Title: EXOSC8 – Exosome complex component RRP43 in Bos taurus [Q2KHU3]

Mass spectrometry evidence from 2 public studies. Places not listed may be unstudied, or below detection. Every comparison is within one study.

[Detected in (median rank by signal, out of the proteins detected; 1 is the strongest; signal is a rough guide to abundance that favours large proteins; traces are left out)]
myoblasts: rank 910 of 4800 (1 study)

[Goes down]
primary bovine myoblast lines derived from skeletal muscle and expanded in culture; conventional differentiation medium vs undifferentiated myoblasts in myoblast medium: 1.6× (n=2)

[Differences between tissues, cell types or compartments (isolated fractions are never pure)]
Bos taurus decellularized extracellular matrix; endometrium vs oviduct: 1.8× higher (n=10)